== Bos taurus RRM domain-containing protein (LOC538435) [A0A3Q1NDV9] ==

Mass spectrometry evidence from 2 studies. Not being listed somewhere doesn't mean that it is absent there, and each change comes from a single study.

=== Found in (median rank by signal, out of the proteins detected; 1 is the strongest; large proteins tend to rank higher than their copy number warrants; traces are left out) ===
corpus luteum  no. 230 of 1700 (1 study)
blastocyst  no. 1000 of 2300 (1 study)

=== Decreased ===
pregnancy month >7 vs month 1-2 — corpus luteum of German Fleckvieh dairy cows — 1.7× (n=8)